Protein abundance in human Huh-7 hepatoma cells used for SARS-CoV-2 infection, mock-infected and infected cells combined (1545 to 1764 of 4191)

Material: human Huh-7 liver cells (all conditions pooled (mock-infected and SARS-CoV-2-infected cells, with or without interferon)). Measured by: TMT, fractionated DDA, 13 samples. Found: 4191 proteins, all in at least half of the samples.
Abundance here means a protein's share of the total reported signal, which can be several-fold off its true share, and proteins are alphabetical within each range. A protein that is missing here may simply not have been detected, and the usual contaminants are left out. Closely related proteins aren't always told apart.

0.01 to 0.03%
  Short-chain specific acyl-CoA dehydrogenase, mitochondrial (ACADS) [P16219]
  Long-chain-fatty-acid--CoA ligase 1 (ACSL1) [P33121]
  Disintegrin and metalloproteinase domain-containing protein 10 (ADAM10) [O14672]
  Adenosine kinase (ADK) [P55263]
  Activity-dependent neuroprotector homeobox protein (ADNP) [Q9H2P0]
  Adenylosuccinate synthetase isozyme 2 (ADSS2) [P30520]
  Glycogen debranching enzyme (AGL) [P35573]
  Aldo-keto reductase family 1 member C3 (AKR1C3) [P42330]
  Chitobiosyldiphosphodolichol beta-mannosyltransferase (ALG1) [Q9BT22]
  Acylamino-acid-releasing enzyme (APEH) [P13798]
  ADP-ribosylation factor 4 (ARF4) [P18085]
  AT-rich interactive domain-containing protein 1A (ARID1A) [O14497]
  ADP-ribosylation factor-like protein 3 (ARL3) [P36405]
  Armadillo repeat-containing protein 1 (ARMC1) [Q9NVT9]
  Beta-arrestin-1 (ARRB1) [P49407]
  Sodium/potassium-transporting ATPase subunit beta-1 (ATP1B1) [P05026]
  ATP synthase subunit epsilon-like protein, mitochondrial (ATP5F1EP2/ATP5F1E) [Q5VTU8]
  ATP synthase F(0) complex subunit e, mitochondrial (ATP5ME) [P56385]
  V-type proton ATPase subunit B, brain isoform (ATP6V1B2) [P21281]
  V-type proton ATPase subunit E 1 (ATP6V1E1) [P36543]
  Ataxin-2 (ATXN2) [Q99700]
  Bleomycin hydrolase (BLMH) [Q13867]
  Ribosome biogenesis protein BMS1 homolog (BMS1) [Q14692]
  BolA-like protein 2 (BOLA2) [Q9H3K6]
  Ribosome biogenesis protein BRX1 homolog (BRIX1) [Q8TDN6]
  Transcription factor BTF3 homolog 4 (BTF3L4) [Q96K17]
  UPF0688 protein C1orf174 (C1orf174) [Q8IYL3]
  Splicing factor C9orf78 (C9orf78) [Q9NZ63]
  Calpain-1 catalytic subunit (CAPN1) [P07384]
  Mitochondrial potassium channel (CCDC51) [Q96ER9]
  G2/mitotic-specific cyclin-B1 (CCNB1) [P14635]
  Cadherin-1 (CDH1) [P12830]
  CCAAT/enhancer-binding protein zeta (CEBPZ) [Q03701]
  Centromere protein V (CENPV) [Q7Z7K6]
  Chromosome alignment-maintaining phosphoprotein 1 (CHAMP1) [Q96JM3]
  Charged multivesicular body protein 1a (CHMP1A) [Q9HD42]
  Charged multivesicular body protein 2b (CHMP2B) [Q9UQN3]
  CDGSH iron-sulfur domain-containing protein 1 (CISD1) [Q9NZ45]
  Collagen alpha-1(II) chain (COL2A1) [P02458]
  Collagen alpha-1(IV) chain (COL4A1) [P02462]
  Catechol O-methyltransferase (COMT) [P21964]
  COP9 signalosome complex subunit 2 (COPS2) [P61201]
  COP9 signalosome complex subunit 8 (COPS8) [Q99627]
  Adapter molecule crk (CRK) [P46108]
  Tyrosine-protein kinase CSK (CSK) [P41240]
  RNA polymerase-associated protein CTR9 homolog (CTR9) [Q6PD62]
  Dipeptidyl peptidase 1 (CTSC) [P53634]
  Procathepsin L (CTSL) [P07711]
  Cytochrome c (CYCS) [P99999]
  Death-associated protein kinase 3 (DAPK3) [O43293]
  Dynactin subunit 3 (DCTN3) [O75935]
  Dynactin subunit 4 (DCTN4) [Q9UJW0]
  DNA damage-binding protein 2 (DDB2) [Q92466]
  Protein DDI1 homolog 2 (DDI2) [Q5TDH0]
  ATP-dependent RNA helicase DDX50 (DDX50) [Q9BQ39]
  Dihydrofolate reductase (DHFR) [P00374]
  Dehydrogenase/reductase SDR family member 11 (DHRS11) [Q6UWP2]
  ATP-dependent RNA helicase DHX30 (DHX30) [Q7L2E3]
  Death-inducer obliterator 1 (DIDO1) [Q9BTC0]
  DnaJ homolog subfamily C member 11 (DNAJC11) [Q9NVH1]
  DNA (cytosine-5)-methyltransferase 3A (DNMT3A) [A0A0C4DG02]
  Deoxynucleotidyltransferase terminal-interacting protein 2 (DNTTIP2) [Q5QJE6]
  Dual specificity protein phosphatase 3 (DUSP3) [P51452]
  Endothelin-converting enzyme 1 (ECE1) [P42892]
  Epidermal growth factor receptor (EGFR) [P00533]
  Eukaryotic translation initiation factor 4E (EIF4E) [P06730]
  Erlin-2 (ERLIN2) [O94905]
  Suppressyn (ERVH48-1) [M5A8F1]
  Persulfide dioxygenase ETHE1, mitochondrial (ETHE1) [O95571]
  Exosome complex component RRP4 (EXOSC2) [Q13868]
  Ubiquitin-like FUBI-ribosomal protein eS30 fusion protein (FAU) [P62861]
  Peptidyl-prolyl cis-trans isomerase FKBP2 (FKBP2) [P26885]
  Peptidyl-prolyl cis-trans isomerase FKBP9 (FKBP9) [O95302]
  Flotillin-1 (FLOT1) [O75955]
  Formin-binding protein 1 (FNBP1) [Q96RU3]
  GTPase-activating protein and VPS9 domain-containing protein 1 (GAPVD1) [Q14C86]
  Transcriptional repressor p66-alpha (GATAD2A) [Q86YP4]
  Growth/differentiation factor 15 (GDF15) [Q99988]
  Glutathione hydrolase 1 proenzyme (GGT1/GGT3P) [P19440]
  PDZ domain-containing protein GIPC1 (GIPC1) [O14908]
  Mannose-1-phosphate guanylyltransferase catalytic subunit beta (GMPPB) [Q9Y5P6]
  Guanine nucleotide-binding protein-like 1 (GNL1) [P36915]
  Golgi integral membrane protein 4 (GOLIM4) [O00461]
  Glypican-3 (GPC3) [P51654]
  G-patch domain and KOW motifs-containing protein (GPKOW) [Q92917]
  Glutathione peroxidase 7 (GPX7) [Q96SL4]
  General transcription factor IIF subunit 1 (GTF2F1) [P35269]
  Histone H1.10 (H1-10) [Q92522]
  Very-long-chain (3R)-3-hydroxyacyl-CoA dehydratase 3 (HACD3) [Q9P035]
  Hepatoma-derived growth factor-related protein 2 (HDGFL2) [Q7Z4V5]
  Haloacid dehalogenase-like hydrolase domain-containing protein 3 (HDHD3) [Q9BSH5]
  Haloacid dehalogenase-like hydrolase domain-containing 5 (HDHD5) [Q9BXW7]
  Hydroxymethylglutaryl-CoA lyase, mitochondrial (HMGCL) [P35914]
  Hydroxymethylglutaryl-CoA synthase, cytoplasmic (HMGCS1) [Q01581]
  Protein Hook homolog 3 (HOOK3) [Q86VS8]
  Heat shock protein beta-8 (HSPB8) [Q9UJY1]
  17S U2 SnRNP complex component HTATSF1 (HTATSF1) [O43719]
  Cation-independent mannose-6-phosphate receptor (IGF2R) [P11717]
  Chromosome-associated kinesin KIF4A (KIF4A) [O95239]
  Kinesin-like protein KIFC1 (KIFC1) [Q9BW19]
  LINE-1 retrotransposable element ORF1 protein (L1RE1) [Q9UN81]
  Ragulator complex protein LAMTOR1 (LAMTOR1) [Q6IAA8]
  Protein lin-7 homolog C (LIN7C) [Q9NUP9]
  Protein LLP homolog (LLPH) [Q9BRT6]
  Protein LSM12 (LSM12) [Q3MHD2]
  Lipolysis-stimulated lipoprotein receptor (LSR) [Q86X29]
  Membrane protein (M) [P0DTC5] from Severe acute respiratory syndrome coronavirus 2
  Microtubule-associated protein 1B (MAP1B) [P46821]
  Dual specificity mitogen-activated protein kinase kinase 1 (MAP2K1) [Q02750]
  Dual specificity mitogen-activated protein kinase kinase 4 (MAP2K4) [P45985]
  Mitogen-activated protein kinase 4 (MAPK4) [P31152]
  Microtubule-associated protein RP/EB family member 2 (MAPRE2) [Q15555]
  NAD-dependent malic enzyme, mitochondrial (ME2) [P23368]
  Melanotransferrin (MELTF) [P08582]
  MICOS complex subunit MIC13 (MICOS13) [Q5XKP0]
  Large ribosomal subunit protein uL3m (MRPL3) [P09001]
  Large ribosomal subunit protein mL62 (MRPL58) [Q14197]
  Large ribosomal subunit protein bL9m (MRPL9) [Q9BYD2]
  Small ribosomal subunit protein mS26 (MRPS26) [Q9BYN8]
  Small ribosomal subunit protein mS31 (MRPS31) [Q92665]
  Ribosome-recycling factor, mitochondrial (MRRF) [Q96E11]
  Metallothionein-1X (MT1X) [P80297]
  Bifunctional methylenetetrahydrofolate dehydrogenase/cyclohydrolase, mitochondrial (MTHFD2) [P13995]
  Metaxin-2 (MTX2) [O75431]
  MYG1 exonuclease (MYG1) [Q9HB07]
  Unconventional myosin-VI (MYO6) [Q9UM54]
  NAD(P)H-hydrate epimerase (NAXE) [Q8NCW5]
  SH2/SH3 adapter protein NCK1 (NCK1) [P16333]
  NADH dehydrogenase [ubiquinone] 1 alpha subcomplex subunit 12 (NDUFA12) [Q9UI09]
  NADH dehydrogenase [ubiquinone] 1 alpha subcomplex subunit 5 (NDUFA5) [Q16718]
  NADH dehydrogenase [ubiquinone] 1 alpha subcomplex assembly factor 2 (NDUFAF2) [Q8N183]
  NADH dehydrogenase [ubiquinone] iron-sulfur protein 3, mitochondrial (NDUFS3) [O75489]
  Negative elongation factor E (NELFE) [P18615]
  Cysteine desulfurase (NFS1) [Q9Y697]
  NACHT, LRR and PYD domains-containing protein 2 (NLRP2) [Q9NX02]
  Nucleolar protein 14 (NOP14) [P78316]
  Cancer-related nucleoside-triphosphatase (NTPCR) [Q9BSD7]
  FMR1-interacting protein NUFIP2 (NUFIP2) [Q7Z417]
  Nuclear pore complex protein Nup88 (NUP88) [Q99567]
  Occludin (OCLN) [Q16625]
  Oxysterol-binding protein-related protein 3 (OSBPL3) [Q9H4L5]
  Serine/threonine-protein kinase PAK 1 (PAK1) [Q13153]
  Choline-phosphate cytidylyltransferase A (PCYT1A) [P49585]
  Ethanolamine-phosphate cytidylyltransferase (PCYT2) [Q99447]
  Programmed cell death protein 10 (PDCD10) [Q9BUL8]
  Sister chromatid cohesion protein PDS5 homolog A (PDS5A) [Q29RF7]
  Pyridoxal kinase (PDXK) [O00764]
  Retrotransposon-derived protein PEG10 (PEG10) [Q86TG7]
  Peroxisomal biogenesis factor 19 (PEX19) [P40855]
  Phosphatidylinositol-binding clathrin assembly protein (PICALM) [Q13492]
  Phosphatidylinositol transfer protein beta isoform (PITPNB) [P48739]
  Pleiotropic regulator 1 (PLRG1) [O43660]
  DNA-directed RNA polymerase II subunit RPB3 (POLR2C) [P19387]
  Proteasome maturation protein (POMP) [Q9Y244]
  Suppressor of SWI4 1 homolog (PPAN) [Q9NQ55]
  Peptidyl-prolyl cis-trans isomerase-like 4 (PPIL4) [Q8WUA2]
  Protein phosphatase 1B (PPM1B) [O75688]
  Protein phosphatase methylesterase 1 (PPME1) [Q9Y570]
  Serine protease 23 (PRSS23) [O95084]
  26S proteasome non-ATPase regulatory subunit 10 (PSMD10) [O75832]
  Proline-serine-threonine phosphatase-interacting protein 2 (PSTPIP2) [Q9H939]
  Parathymosin (PTMS) [P20962]
  Pumilio homolog 1 (PUM1) [Q14671]
  Pumilio homolog 3 (PUM3) [Q15397]
  Ras-related protein Rab-18 (RAB18) [Q9NP72]
  Rab3 GTPase-activating protein catalytic subunit (RAB3GAP1) [Q15042]
  Ran-binding protein 3 (RANBP3) [Q9H6Z4]
  RNA-binding protein 15 (RBM15) [Q96T37]
  Replication factor C subunit 2 (RFC2) [P35250]
  Regulator of G-protein signaling 10 (RGS10) [O43665]
  RING finger protein 214 (RNF214) [Q8ND24]
  mRNA cap guanine-N(7) methyltransferase (RNMT) [O43148]
  RNA-binding protein with serine-rich domain 1 (RNPS1) [Q15287]
  Replication protein A 32 kDa subunit (RPA2) [P15927]
  Ribonucleoside-diphosphate reductase large subunit (RRM1) [P23921]
  Ras suppressor protein 1 (RSU1) [Q15404]
  Scaffold attachment factor B2 (SAFB2) [Q14151]
  SAP30-binding protein (SAP30BP) [Q9UHR5]
  Selenide, water dikinase 1 (SEPHS1) [P49903]
  Alpha-1-antitrypsin (SERPINA1) [P01009]
  Splicing factor 3B subunit 6 (SF3B6) [Q9Y3B4]
  Endophilin-B2 (SH3GLB2) [Q9NR46]
  Neutral amino acid transporter B(0) (SLC1A5) [Q15758]
  Solute carrier family 2, facilitated glucose transporter member 1 (SLC2A1) [P11166]
  Synaptosomal-associated protein 23 (SNAP23) [O00161]
  Small nuclear ribonucleoprotein Sm D1 (SNRPD1) [P62314]
  Small nuclear ribonucleoprotein G (SNRPG/SNRPGP15) [P62308]
  C-Jun-amino-terminal kinase-interacting protein 4 (SPAG9) [O60271]
  Kunitz-type protease inhibitor 2 (SPINT2) [O43291]
  Signal recognition particle 19 kDa protein (SRP19) [P09132]
  Serine/arginine-rich splicing factor 10 (SRSF10) [O75494]
  Serine/arginine-rich splicing factor 11 (SRSF11) [Q05519]
  Spermatid perinuclear RNA-binding protein (STRBP) [Q96SI9]
  Switch-associated protein 70 (SWAP70) [Q9UH65]
  Transducin beta-like protein 2 (TBL2) [Q9Y4P3]
  TRPM8 channel-associated factor 1 (TCAF1) [Q9Y4C2]
  Tudor domain-containing protein 7 (TDRD7) [Q8NHU6]
  THUMP domain-containing protein 1 (THUMPD1) [Q9NXG2]
  TRAF2 and NCK-interacting protein kinase (TNIK/MINK1) [Q9UKE5]
  Mitochondrial import receptor subunit TOM40 homolog (TOMM40) [O96008]
  DNA topoisomerase 2-beta (TOP2B) [Q02880]
  Torsin-1A-interacting protein 2 (TOR1AIP2) [Q8NFQ8]
  Tumor susceptibility gene 101 protein (TSG101) [Q99816]
  Translin-associated protein X (TSNAX) [Q99598]
  Tubulin alpha-4A chain (TUBA4A) [P68366]
  Tubulin beta-2A chain (TUBB2A/TUBB2B) [Q13885]
  E3 ubiquitin-protein ligase UBR4 (UBR4) [Q5T4S7]
  UBX domain-containing protein 1 (UBXN1) [Q04323]
  UBX domain-containing protein 4 (UBXN4) [Q92575]
  Ubiquitin recognition factor in ER-associated degradation protein 1 (UFD1) [Q92890]
  E3 UFM1-protein ligase 1 (UFL1) [O94874]
  Uridine 5'-monophosphate synthase (UMPS) [P11172]
  Ubiquitin carboxyl-terminal hydrolase 15 (USP15) [Q9Y4E8]
  Vacuolar protein sorting-associated protein 29 (VPS29) [Q9UBQ0]
  Vitronectin (VTN) [P04004]
  WW domain-binding protein 11 (WBP11) [Q9Y2W2]
  WD repeat-containing protein 55 (WDR55) [Q9H6Y2]
  ATP-dependent zinc metalloprotease YME1L1 (YME1L1) [Q96TA2]
  Transcriptional repressor protein YY1 (YY1) [P25490]
  DBIRD complex subunit ZNF326 (ZNF326) [Q5BKZ1]